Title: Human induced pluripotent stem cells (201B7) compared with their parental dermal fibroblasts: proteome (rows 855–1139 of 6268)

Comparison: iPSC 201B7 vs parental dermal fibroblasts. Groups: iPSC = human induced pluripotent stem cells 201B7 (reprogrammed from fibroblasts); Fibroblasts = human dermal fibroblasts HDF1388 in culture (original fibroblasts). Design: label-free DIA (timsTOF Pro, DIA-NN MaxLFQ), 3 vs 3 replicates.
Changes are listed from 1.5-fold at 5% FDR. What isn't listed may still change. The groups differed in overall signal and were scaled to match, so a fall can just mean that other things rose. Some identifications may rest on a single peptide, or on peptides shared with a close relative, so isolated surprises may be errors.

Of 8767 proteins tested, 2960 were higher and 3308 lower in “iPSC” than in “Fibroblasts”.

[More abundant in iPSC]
* MATR3 Matrin-3 [P43243]  6-fold, 3/3 agree, q=1e-07
* HSP90AB1 Heat shock protein HSP 90-beta [P08238]  6-fold, 3/3 agree, q=2e-06
* TAF5 Transcription initiation factor TFIID subunit 5 [Q15542]  6-fold, 3/3 agree, q=7e-06
* FAM117B Protein FAM117B [Q6P1L5]  6-fold, 3/3 agree, q=9e-06
* VRK1 Serine/threonine-protein kinase VRK1 [Q99986]  5.9-fold, 3/3 agree, q=3e-06
* RFC4 Replication factor C subunit 4 [P35249]  5.9-fold, 3/3 agree, q=3e-06
* RREB1 Ras-responsive element-binding protein 1 [Q92766]  5.9-fold, 3/3 agree, q=2e-05
* METTL2B tRNA N(3)-cytidine methyltransferase METTL2B [Q6P1Q9]  5.9-fold, 3/3 agree, q=0.0003
* TCEA1 Transcription elongation factor A protein 1 [P23193]  5.9-fold, 3/3 agree, q=8e-07
* GPT2 Alanine aminotransferase 2 [Q8TD30]  5.9-fold, 3/3 agree, q=2e-06
* KDM1A Lysine-specific histone demethylase 1A [O60341]  5.9-fold, 3/3 agree, q=1e-06
* CTPS2 CTP synthase 2 [Q9NRF8]  5.9-fold, 3/3 agree, q=2e-07
* TXLNG Gamma-taxilin [Q9NUQ3]  5.9-fold, 3/3 agree, q=2e-07
* SIX4 Homeobox protein SIX4 [Q9UIU6]  5.8-fold, 3/3 agree, q=3e-06
* SPC25 Kinetochore protein Spc25 [Q9HBM1]  5.8-fold, 3/3 agree, q=3e-05
* GEMIN2 Gem-associated protein 2 [O14893]  5.8-fold, 2/2 agree, q=2e-05
* RRP1B Ribosomal RNA processing protein 1 homolog B [Q14684]  5.8-fold, 3/3 agree, q=1e-07
* UBE3D E3 ubiquitin-protein ligase E3D [Q7Z6J8]  5.8-fold, 3/3 agree, q=6e-06
* SCIN Scinderin [Q9Y6U3]  5.8-fold, 3/3 agree, q=0.0003
* ARID1A AT-rich interactive domain-containing protein 1A [O14497]  5.7-fold, 3/3 agree, q=2e-07
* POLR2J DNA-directed RNA polymerase II subunit RPB11-a [P52435]  5.7-fold, 3/3 agree, q=4e-06
* ESS2 Splicing factor ESS-2 homolog [Q96DF8]  5.7-fold, 3/3 agree, q=0.0003
* WDR75 WD repeat-containing protein 75 [Q8IWA0]  5.7-fold, 3/3 agree, q=2e-07
* NFYB Nuclear transcription factor Y subunit beta [P25208]  5.7-fold, 3/3 agree, q=4e-06
* WBP4 WW domain-binding protein 4 [O75554]  5.7-fold, 3/3 agree, q=1e-05
* GEMIN8 Gem-associated protein 8 [Q9NWZ8]  5.7-fold, 3/3 agree, q=5e-06
* KBTBD4 Kelch repeat and BTB domain-containing protein 4 [Q9NVX7]  5.7-fold, 3/3 agree, q=3e-07
* MORC2 ATPase MORC2 [Q9Y6X9]  5.7-fold, 3/3 agree, q=5e-07
* ZFAND6 AN1-type zinc finger protein 6 [Q6FIF0]  5.6-fold, 3/3 agree, q=2e-05
* NDUFAF7 Protein arginine methyltransferase NDUFAF7, mitochondrial [Q7L592]  5.6-fold, 3/3 agree, q=4e-06
* NOL12 Nucleolar protein 12 [Q9UGY1]  5.6-fold, 3/3 agree, q=0.0006
* VWCE von Willebrand factor C and EGF domain-containing protein [Q96DN2]  5.6-fold, 2/2 agree, q=2e-05
* GTF3C1 General transcription factor 3C polypeptide 1 [Q12789]  5.6-fold, 3/3 agree, q=2e-07
* GTF3C3 General transcription factor 3C polypeptide 3 [Q9Y5Q9]  5.6-fold, 3/3 agree, q=1e-06
* C16orf87 UPF0547 protein C16orf87 [Q6PH81]  5.6-fold, 3/3 agree, q=3e-05
* KNTC1 Kinetochore-associated protein 1 [P50748]  5.6-fold, 3/3 agree, q=2e-06
* AKAP1 A-kinase anchor protein 1, mitochondrial [Q92667]  5.6-fold, 3/3 agree, q=3e-05
* POLR3K DNA-directed RNA polymerase III subunit RPC10 [Q9Y2Y1]  5.5-fold, 3/3 agree, q=0.003
* MIEF2 Mitochondrial dynamics protein MID49 [Q96C03]  5.5-fold, 3/3 agree, q=5e-06
* RFC3 Replication factor C subunit 3 [P40938]  5.5-fold, 3/3 agree, q=8e-07
* BDH1 D-beta-hydroxybutyrate dehydrogenase, mitochondrial [Q02338]  5.5-fold, 3/3 agree, q=1e-05
* IQCB1 IQ calmodulin-binding motif-containing protein 1 [Q15051]  5.5-fold, 3/3 agree, q=7e-05
* ZCRB1 Zinc finger CCHC-type and RNA-binding motif-containing protein 1 [Q8TBF4]  5.5-fold, 3/3 agree, q=0.001
* CHLSN Protein cholesin [Q9BRJ6]  5.5-fold, 3/3 agree, q=2e-06
* CFDP1 Craniofacial development protein 1 [Q9UEE9]  5.5-fold, 3/3 agree, q=4e-06
* CMIP C-Maf-inducing protein [Q8IY22]  5.5-fold, 3/3 agree, q=2e-06
* THAP11 THAP domain-containing protein 11 [Q96EK4]  5.5-fold, 3/3 agree, q=2e-05
* GCA Grancalcin [P28676]  5.5-fold, 3/3 agree, q=7e-07
* SPOUT1 28S rRNA (uridine-N(3))-methyltransferase [Q5T280]  5.5-fold, 3/3 agree, q=5e-06
* ARAP3 Arf-GAP with Rho-GAP domain, ANK repeat and PH domain-containing protein 3 [Q8WWN8]  5.4-fold, 3/3 agree, q=0.0001
* SMAD1 Mothers against decapentaplegic homolog 1 [Q15797]  5.4-fold, 3/3 agree, q=0.0004
* MORF4L1 Mortality factor 4-like protein 1 [Q9UBU8]  5.4-fold, 3/3 agree, q=3e-07
* DLGAP5 Disks large-associated protein 5 [Q15398]  5.4-fold, 3/3 agree, q=6e-05
* ANTKMT Adenine nucleotide translocase lysine N-methyltransferase [Q9BQD7]  5.4-fold, 3/3 agree, q=0.0003
* ZNF22 Zinc finger protein 22 [P17026]  5.4-fold, 3/3 agree, q=2e-06
* UNG Uracil-DNA glycosylase [P13051]  5.4-fold, 3/3 agree, q=2e-06
* STAG2 Cohesin subunit SA-2 [Q8N3U4]  5.4-fold, 2/2 agree, q=3e-05
* GNG5 Guanine nucleotide-binding protein G(I)/G(S)/G(O) subunit gamma-5 [P63218]  5.4-fold, 3/3 agree, q=4e-05
* ZNF185 Zinc finger protein 185 [O15231]  5.4-fold, 3/3 agree, q=0.0005
* KIF20A Kinesin-like protein KIF20A [O95235]  5.4-fold, 3/3 agree, q=0.0009
* KDM3B Lysine-specific demethylase 3B [Q7LBC6]  5.4-fold, 3/3 agree, q=3e-07
* ZNF768 Zinc finger protein 768 [Q9H5H4]  5.4-fold, 3/3 agree, q=1e-05
* GATAD2A Transcriptional repressor p66-alpha [Q86YP4]  5.4-fold, 3/3 agree, q=2e-07
* AP1G2 AP-1 complex subunit gamma-like 2 [O75843]  5.3-fold, 3/3 agree, q=6e-06
* GTF2I General transcription factor II-I [P78347]  5.3-fold, 3/3 agree, q=2e-07
* NUF2 Kinetochore protein Nuf2 [Q9BZD4]  5.3-fold, 3/3 agree, q=0.0008
* SUDS3 Sin3 histone deacetylase corepressor complex component SDS3 [Q9H7L9]  5.3-fold, 3/3 agree, q=1e-06
* NFRKB Nuclear factor related to kappa-B-binding protein [Q6P4R8]  5.3-fold, 3/3 agree, q=2e-05
* CHD8 Chromodomain-helicase-DNA-binding protein 8 [Q9HCK8]  5.3-fold, 3/3 agree, q=2e-06
* STXBP2 Syntaxin-binding protein 2 [Q15833]  5.3-fold, 3/3 agree, q=9e-07
* TAF8 Transcription initiation factor TFIID subunit 8 [Q7Z7C8]  5.3-fold, 3/3 agree, q=6e-07

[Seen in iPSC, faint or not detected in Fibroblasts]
* UGT3A2 UDP-glucuronosyltransferase 3A2 [Q3SY77]  3/3 replicates
* BRINP1 BMP/retinoic acid-inducible neural-specific protein 1 [O60477]  3/3 replicates
* SEMA4B Semaphorin-4B [Q9NPR2]  3/3 replicates
* PAGR1 PAXIP1-associated glutamate-rich protein 1 [Q9BTK6]  3/3 replicates
* BLM RecQ-like DNA helicase BLM [P54132]  3/3 replicates
* CAPN6 Calpain-6 [Q9Y6Q1]  3/3 replicates
* FAM124A Protein FAM124A [Q86V42]  3/3 replicates
* HIC2 Hypermethylated in cancer 2 protein [Q96JB3]  3/3 replicates
* ZNF219 Zinc finger protein 219 [Q9P2Y4]  3/3 replicates
* CENPH Centromere protein H [Q9H3R5]  3/3 replicates
* DLGAP4 Disks large-associated protein 4 [Q9Y2H0]  3/3 replicates
* SYN3 Synapsin-3 [O14994]  3/3 replicates
* POLE2 DNA polymerase epsilon subunit 2 [P56282]  3/3 replicates
* MGA MAX gene-associated protein [Q8IWI9]  3/3 replicates
* PCYT1B Choline-phosphate cytidylyltransferase B [Q9Y5K3]  3/3 replicates
* PINX1 PIN2/TERF1-interacting telomerase inhibitor 1 [Q96BK5]  3/3 replicates
* HOOK1 Protein Hook homolog 1 [Q9UJC3]  3/3 replicates
* SPINT2 Kunitz-type protease inhibitor 2 [O43291]  3/3 replicates
* PTPN6 Tyrosine-protein phosphatase non-receptor type 6 [P29350]  3/3 replicates
* PPP1R1B Protein phosphatase 1 regulatory subunit 1B [Q9UD71]  3/3 replicates
* DNA2 DNA replication ATP-dependent helicase/nuclease DNA2 [P51530]  3/3 replicates
* PHC1 Polyhomeotic-like protein 1 [P78364]  3/3 replicates
* DPYSL5 Dihydropyrimidinase-related protein 5 [Q9BPU6]  3/3 replicates
* SFXN2 Sideroflexin-2 [Q96NB2]  3/3 replicates
* PROM1 Prominin-1 [O43490]  3/3 replicates
* LSR Lipolysis-stimulated lipoprotein receptor [Q86X29]  3/3 replicates
* RARRES2 Retinoic acid receptor responder protein 2 [Q99969]  3/3 replicates
* RAB39A Ras-related protein Rab-39A [Q14964]  3/3 replicates
* CERS4 Ceramide synthase 4 [Q9HA82]  3/3 replicates
* HIRIP3 HIRA-interacting protein 3 [Q9BW71]  3/3 replicates
* DCX Neuronal migration protein doublecortin [O43602]  3/3 replicates
* PRODH Proline dehydrogenase 1, mitochondrial [O43272]  3/3 replicates
* ACTN2 Alpha-actinin-2 [P35609]  3/3 replicates
* SYT1 Synaptotagmin-1 [P21579]  3/3 replicates
* LRRN1 Leucine-rich repeat neuronal protein 1 [Q6UXK5]  3/3 replicates
* PAN2 PAN2-PAN3 deadenylation complex catalytic subunit PAN2 [Q504Q3]  3/3 replicates
* KIF21A Kinesin-like protein KIF21A [Q7Z4S6]  3/3 replicates
* ANKRD46 Ankyrin repeat domain-containing protein 46 [Q86W74]  3/3 replicates
* CNMD Leukocyte cell-derived chemotaxin 1 [O75829]  3/3 replicates
* CLSTN1 Calsyntenin-1 [O94985]  3/3 replicates
* ZBED1 E3 SUMO-protein ligase ZBED1 [O96006]  3/3 replicates
* SKA1 SKA complex subunit 1 [Q96BD8]  3/3 replicates
* SPECC1 Cytospin-B [Q5M775]  3/3 replicates
* GPRC5B G-protein coupled receptor family C group 5 member B [Q9NZH0]  3/3 replicates
* FABP6 Gastrotropin [P51161]  3/3 replicates
* MTCL2 Microtubule cross-linking factor 2 [O94964]  3/3 replicates
* SEC61A2 Protein transport protein Sec61 subunit alpha isoform 2 [Q9H9S3]  3/3 replicates
* NOVA2 RNA-binding protein Nova-2 [Q9UNW9]  3/3 replicates
* WNK2 Serine/threonine-protein kinase WNK2 [Q9Y3S1]  3/3 replicates
* SALL1 Sal-like protein 1 [Q9NSC2]  3/3 replicates
* BAZ2A Bromodomain adjacent to zinc finger domain protein 2A [Q9UIF9]  3/3 replicates
* SULT1A1 Sulfotransferase 1A1 [P50225]  3/3 replicates
* METTL2A tRNA N(3)-cytidine methyltransferase METTL2A [Q96IZ6]  3/3 replicates
* SEMA6A Semaphorin-6A [Q9H2E6]  3/3 replicates
* TCEAL8 Transcription elongation factor A protein-like 8 [Q8IYN2]  3/3 replicates
* LIMK1 LIM domain kinase 1 [P53667]  3/3 replicates
* RAB11FIP1 Rab11 family-interacting protein 1 [Q6WKZ4]  3/3 replicates
* RAD54L2 Helicase ARIP4 [Q9Y4B4]  3/3 replicates
* AMMECR1 Nuclear protein AMMECR1 [Q9Y4X0]  3/3 replicates
* POLR3G DNA-directed RNA polymerase III subunit RPC7 [O15318]  3/3 replicates
* LRATD2 Protein LRATD2 [Q96KN1]  3/3 replicates
* CDC7 Cell division cycle 7-related protein kinase [O00311]  3/3 replicates
* CLK2 Dual specificity protein kinase CLK2 [P49760]  3/3 replicates
* SEPTIN3 Neuronal-specific septin-3 [Q9UH03]  3/3 replicates
* DNMT3A DNA (cytosine-5)-methyltransferase 3A [Q9Y6K1]  3/3 replicates
* BSCL2 Seipin [Q96G97]  3/3 replicates
* DDR1 Epithelial discoidin domain-containing receptor 1 [Q08345]  3/3 replicates
* CCDC85C Coiled-coil domain-containing protein 85C [A6NKD9]  3/3 replicates
* LRP2 Low-density lipoprotein receptor-related protein 2 [P98164]  3/3 replicates
* KNL1 Outer kinetochore KNL1 complex subunit KNL1 [Q8NG31]  3/3 replicates
* ARHGEF18 Rho guanine nucleotide exchange factor 18 [Q6ZSZ5]  3/3 replicates

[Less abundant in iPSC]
* PLPP3 Phospholipid phosphatase 3 [O14495]  11-fold, 3/3 agree, q=5e-07
* INPP1 Inositol polyphosphate 1-phosphatase [P49441]  11-fold, 3/3 agree, q=7e-05
* SMPD1 Sphingomyelin phosphodiesterase [P17405]  11-fold, 3/3 agree, q=3e-06
* CD81 CD81 antigen [P60033]  11-fold, 3/3 agree, q=3e-07
* Q8N1Y9 Putative uncharacterized protein FLJ37218  11-fold, 2/2 agree, q=6e-07
* NEK7 Serine/threonine-protein kinase Nek7 [Q8TDX7]  11-fold, 3/3 agree, q=3e-07
* SLFN5 Schlafen family member 5 [Q08AF3]  11-fold, 3/3 agree, q=8e-07
* MAN2A2 Alpha-mannosidase 2x [P49641]  11-fold, 3/3 agree, q=2e-05
* PLEKHG5 Pleckstrin homology domain-containing family G member 5 [O94827]  11-fold, 3/3 agree, q=5e-05
* MAT2B Methionine adenosyltransferase 2 subunit beta [Q9NZL9]  11-fold, 3/3 agree, q=2e-07
* CCPG1 Cell cycle progression protein 1 [Q9ULG6]  11-fold, 3/3 agree, q=3e-06
* NFKB1 Nuclear factor NF-kappa-B p105 subunit [P19838]  11-fold, 3/3 agree, q=3e-07
* S100A16 Protein S100-A16 [Q96FQ6]  11-fold, 3/3 agree, q=2e-07
* PLCD3 1-phosphatidylinositol 4,5-bisphosphate phosphodiesterase delta-3 [Q8N3E9]  11-fold, 2/2 agree, q=3e-06
* PPP2R5C Serine/threonine-protein phosphatase 2A 56 kDa regulatory subunit gamma isoform [Q13362]  11-fold, 3/3 agree, q=8e-07
* FITM2 Acyl-coenzyme A diphosphatase FITM2 [Q8N6M3]  11-fold, 3/3 agree, q=1e-06
* GIT2 ARF GTPase-activating protein GIT2 [Q14161]  11-fold, 3/3 agree, q=6e-07
* TACC1 Transforming acidic coiled-coil-containing protein 1 [O75410]  11-fold, 3/3 agree, q=9e-07
* RAPH1 Ras-associated and pleckstrin homology domains-containing protein 1 [Q70E73]  11-fold, 3/3 agree, q=6e-07
* SNX18 Sorting nexin-18 [Q96RF0]  11-fold, 3/3 agree, q=3e-07
* GNG12 Guanine nucleotide-binding protein G(I)/G(S)/G(O) subunit gamma-12 [Q9UBI6]  10-fold, 3/3 agree, q=1e-05
* APPL2 DCC-interacting protein 13-beta [Q8NEU8]  10-fold, 3/3 agree, q=9e-08
* ANXA2 Annexin A2 [P07355]  10-fold, 3/3 agree, q=7e-08
* SLC44A2 Choline transporter-like protein 2 [Q8IWA5]  10-fold, 2/2 agree, q=8e-07
* ANK2 Ankyrin-2 [Q01484]  10-fold, 3/3 agree, q=3e-07
* AOX1 Aldehyde oxidase [Q06278]  10-fold, 3/3 agree, q=9e-07
* EHD3 EH domain-containing protein 3 [Q9NZN3]  10-fold, 3/3 agree, q=2e-06
* MYLK Myosin light chain kinase, smooth muscle [Q15746]  10-fold, 3/3 agree, q=1e-07
* SIDT2 SID1 transmembrane family member 2 [Q8NBJ9]  10-fold, 3/3 agree, q=1e-06
* CREG1 Protein CREG1 [O75629]  10-fold, 3/3 agree, q=2e-06
* SLC16A3 Monocarboxylate transporter 4 [O15427]  10-fold, 3/3 agree, q=5e-07
* LTBP1 Latent-transforming growth factor beta-binding protein 1 [Q14766]  10-fold, 3/3 agree, q=4e-07
* SH2D4A SH2 domain-containing protein 4A [Q9H788]  10-fold, 3/3 agree, q=1e-06
* MTSS2 Protein MTSS 2 [Q765P7]  10-fold, 3/3 agree, q=6e-06
* SERPINB1 Leukocyte elastase inhibitor [P30740]  10-fold, 3/3 agree, q=2e-07
* NFASC Neurofascin [O94856]  10-fold, 2/2 agree, q=4e-05
* SIAH2 E3 ubiquitin-protein ligase SIAH2 [O43255]  10-fold, 3/3 agree, q=0.0003
* GPC1 Glypican-1 [P35052]  10-fold, 3/3 agree, q=5e-07
* CMPK1 UMP-CMP kinase [P30085]  10-fold, 3/3 agree, q=4e-08
* CTSZ Cathepsin Z [Q9UBR2]  10-fold, 3/3 agree, q=3e-07
* DNHD1 Dynein heavy chain domain-containing protein 1 [Q96M86]  9.9-fold, 3/3 agree, q=0.0001
* FAM227B Protein FAM227B [Q96M60]  9.8-fold, 3/3 agree, q=5e-06
* DENND2A DENN domain-containing protein 2A [Q9ULE3]  9.8-fold, 3/3 agree, q=1e-05
* PVR Poliovirus receptor [P15151]  9.8-fold, 3/3 agree, q=0.0001
* DYNLT3 Dynein light chain Tctex-type 3 [P51808]  9.7-fold, 3/3 agree, q=3e-07
* PTTG1IP Pituitary tumor-transforming gene 1 protein-interacting protein [P53801]  9.7-fold, 3/3 agree, q=8e-07
* PTPN5 Tyrosine-protein phosphatase non-receptor type 5 [P54829]  9.7-fold, 3/3 agree, q=4e-05
* SLC1A4 Neutral amino acid transporter A [P43007]  9.7-fold, 2/2 agree, q=7e-06
* LY75 Lymphocyte antigen 75 [O60449]  9.6-fold, 2/2 agree, q=2e-05
* NOTCH2 Neurogenic locus notch homolog protein 2 [Q04721]  9.6-fold, 3/3 agree, q=6e-08
* CNTNAP1 Contactin-associated protein 1 [P78357]  9.6-fold, 3/3 agree, q=2e-07
* TBC1D2B TBC1 domain family member 2B [Q9UPU7]  9.6-fold, 3/3 agree, q=1e-06
* CYB5R3 NADH-cytochrome b5 reductase 3 [P00387]  9.6-fold, 3/3 agree, q=5e-07
* LGMN Legumain [Q99538]  9.5-fold, 3/3 agree, q=6e-07
* ADAM9 Disintegrin and metalloproteinase domain-containing protein 9 [Q13443]  9.5-fold, 3/3 agree, q=3e-07
* GLMP Glycosylated lysosomal membrane protein [Q8WWB7]  9.5-fold, 3/3 agree, q=0.0008
* RMDN2 Regulator of microtubule dynamics protein 2 [Q96LZ7]  9.5-fold, 3/3 agree, q=2e-06
* STEAP2 Metalloreductase STEAP2 [Q8NFT2]  9.5-fold, 3/3 agree, q=3e-07
* GBA1 Lysosomal acid glucosylceramidase [P04062]  9.5-fold, 3/3 agree, q=4e-06
* CPT1A Carnitine O-palmitoyltransferase 1, liver isoform [P50416]  9.5-fold, 3/3 agree, q=1e-07
* COMMD2 COMM domain-containing protein 2 [Q86X83]  9.5-fold, 3/3 agree, q=5e-06
* NRBP2 Nuclear receptor-binding protein 2 [Q9NSY0]  9.4-fold, 3/3 agree, q=2e-06
* COMT Catechol O-methyltransferase [P21964]  9.4-fold, 3/3 agree, q=1e-07
* BLOC1S3 Biogenesis of lysosome-related organelles complex 1 subunit 3 [Q6QNY0]  9.4-fold, 3/3 agree, q=7e-06
* WIPI1 WD repeat domain phosphoinositide-interacting protein 1 [Q5MNZ9]  9.3-fold, 3/3 agree, q=5e-05
* CD63 CD63 antigen [P08962]  9.3-fold, 3/3 agree, q=0.0004
* GNA11 Guanine nucleotide-binding protein subunit alpha-11 [P29992]  9.2-fold, 3/3 agree, q=2e-07
* GLIPR2 Golgi-associated plant pathogenesis-related protein 1 [Q9H4G4]  9.2-fold, 3/3 agree, q=4e-07
* CCND1 G1/S-specific cyclin-D1 [P24385]  9.2-fold, 3/3 agree, q=2e-06
* GPR176 G-protein coupled receptor 176 [Q14439]  9.2-fold, 3/3 agree, q=4e-06
* EML2 Echinoderm microtubule-associated protein-like 2 [O95834]  9.2-fold, 3/3 agree, q=2e-07
* H6PD GDH/6PGL endoplasmic bifunctional protein [O95479]  9.1-fold, 3/3 agree, q=6e-07

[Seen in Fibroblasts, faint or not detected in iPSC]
* ARHGAP29 Rho GTPase-activating protein 29 [Q52LW3]  3/3 replicates
* IFIT1 Antiviral innate immune response effector IFIT1 [P09914]  3/3 replicates
* NFIC Nuclear factor 1 C-type [P08651]  3/3 replicates
* ASB8 Ankyrin repeat and SOCS box protein 8 [Q9H765]  3/3 replicates
* ARHGEF12 Rho guanine nucleotide exchange factor 12 [Q9NZN5]  3/3 replicates
* TRIM16 Tripartite motif-containing protein 16 [O95361]  3/3 replicates
* MEDAG Mesenteric estrogen-dependent adipogenesis protein [Q5VYS4]  3/3 replicates
* CTSS Cathepsin S [P25774]  3/3 replicates
* THSD4 Thrombospondin type-1 domain-containing protein 4 [Q6ZMP0]  3/3 replicates
* ACOX2 Peroxisomal acyl-coenzyme A oxidase 2 [Q99424]  3/3 replicates
* ATP11AUN Putative protein ATP11AUN [Q6ZP68]  3/3 replicates
* PCDHGB5 Protocadherin gamma-B5 [Q9Y5G0]  3/3 replicates
* FLRT2 Leucine-rich repeat transmembrane protein FLRT2 [O43155]  3/3 replicates
* IRF9 Interferon regulatory factor 9 [Q00978]  3/3 replicates
* SLC16A7 Monocarboxylate transporter 2 [O60669]  3/3 replicates
* CYTH3 Cytohesin-3 [O43739]  3/3 replicates
* PCDHGC3 Protocadherin gamma-C3 [Q9UN70]  3/3 replicates
* PTPRM Receptor-type tyrosine-protein phosphatase mu [P28827]  3/3 replicates
* ME3 NADP-dependent malic enzyme, mitochondrial [Q16798]  3/3 replicates
* PLXNA3 Plexin-A3 [P51805]  3/3 replicates
* EMILIN2 EMILIN-2 [Q9BXX0]  3/3 replicates
* CTF1 Cardiotrophin-1 [Q16619]  3/3 replicates
* SSPN Sarcospan [Q14714]  3/3 replicates
* PROM2 Prominin-2 [Q8N271]  3/3 replicates
* NFIX Nuclear factor 1 X-type [Q14938]  3/3 replicates
* TCL1A T-cell leukemia/lymphoma protein 1A [P56279]  3/3 replicates
* CA12 Carbonic anhydrase 12 [O43570]  3/3 replicates
* GAPDHS Glyceraldehyde-3-phosphate dehydrogenase, testis-specific [O14556]  3/3 replicates
* RGCC Regulator of cell cycle RGCC [Q9H4X1]  3/3 replicates
* PSG5 Pregnancy-specific beta-1-glycoprotein 5 [Q15238]  3/3 replicates
* GCKR Glucokinase regulatory protein [Q14397]  3/3 replicates
* HFE Hereditary hemochromatosis protein [Q30201]  3/3 replicates
* OPTC Opticin [Q9UBM4]  3/3 replicates
* IL17B Interleukin-17B [Q9UHF5]  3/3 replicates
* PHC2 Polyhomeotic-like protein 2 [Q8IXK0]  3/3 replicates
* PYROXD2 Pyridine nucleotide-disulfide oxidoreductase domain-containing protein 2 [Q8N2H3]  3/3 replicates
* EVA1B Protein eva-1 homolog B [Q9NVM1]  3/3 replicates
* SYNM Synemin [O15061]  3/3 replicates
* PLSCR4 Phospholipid scramblase 4 [Q9NRQ2]  3/3 replicates
* HSPB2 Heat shock protein beta-2 [Q16082]  3/3 replicates
* DLC1 Rho GTPase-activating protein 7 [Q96QB1]  3/3 replicates
* CNRIP1 CB1 cannabinoid receptor-interacting protein 1 [Q96F85]  3/3 replicates
* CES2 Cocaine esterase [O00748]  3/3 replicates
* FBXO4 F-box only protein 4 [Q9UKT5]  3/3 replicates
* DMP1 Dentin matrix acidic phosphoprotein 1 [Q13316]  3/3 replicates
* ADAM7 Disintegrin and metalloproteinase domain-containing protein 7 [Q9H2U9]  3/3 replicates
* PLAC9 Placenta-specific protein 9 [Q5JTB6]  3/3 replicates
* MGARP Protein MGARP [Q8TDB4]  3/3 replicates
* HEG1 Protein HEG homolog 1 [Q9ULI3]  3/3 replicates
* FAM174A Membrane protein FAM174A [Q8TBP5]  3/3 replicates
* TK2 Thymidine kinase 2, mitochondrial [O00142]  3/3 replicates
* ENPP2 Autotaxin [Q13822]  3/3 replicates
* FOXJ2 Forkhead box protein J2 [Q9P0K8]  3/3 replicates
* FBXO16 F-box only protein 16 [Q8IX29]  3/3 replicates
* PPP3CC Serine/threonine-protein phosphatase 2B catalytic subunit gamma isoform [P48454]  3/3 replicates
* GLIPR1 Glioma pathogenesis-related protein 1 [P48060]  3/3 replicates
* NTN1 Netrin-1 [O95631]  3/3 replicates
* ARHGAP15 Rho GTPase-activating protein 15 [Q53QZ3]  3/3 replicates
* THBD Thrombomodulin [P07204]  3/3 replicates
* CEBPD CCAAT/enhancer-binding protein delta [P49716]  3/3 replicates
* PIK3CD-AS1 Putative uncharacterized protein PIK3CD-AS1 [Q5SR53]  3/3 replicates
* LMLN Leishmanolysin-like peptidase [Q96KR4]  3/3 replicates
* CDKN2A Cyclin-dependent kinase inhibitor 2A [P42771]  3/3 replicates
* CORO2B Coronin-2B [Q9UQ03]  3/3 replicates
* PPP3CB Serine/threonine-protein phosphatase 2B catalytic subunit beta isoform [P16298]  3/3 replicates
* KCTD21 BTB/POZ domain-containing protein KCTD21 [Q4G0X4]  3/3 replicates
* RHBDF1 Inactive rhomboid protein 1 [Q96CC6]  3/3 replicates
* CPM Carboxypeptidase M [P14384]  3/3 replicates
* GPR68 G-protein coupled receptor 68 [Q15743]  3/3 replicates
* COL24A1 Collagen alpha-1(XXIV) chain [Q17RW2]  3/3 replicates
* THEM6 Protein THEM6 [Q8WUY1]  3/3 replicates